orf19.12746 Vigilin in Candida albicans [A0A1D8PF90]

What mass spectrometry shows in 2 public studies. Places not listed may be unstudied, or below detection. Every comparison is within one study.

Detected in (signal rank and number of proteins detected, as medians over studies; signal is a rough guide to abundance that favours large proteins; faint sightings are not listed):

- cultured cells  no. 150 of 3300 (1 study)
- bone marrow-derived macrophages (Mus musculus with Candida albicans)  no. 500 of 9300 (1 study)

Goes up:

- Candida albicans SC5314 cells; Spider medium vs YNB minimal medium: 1.6x (n=4)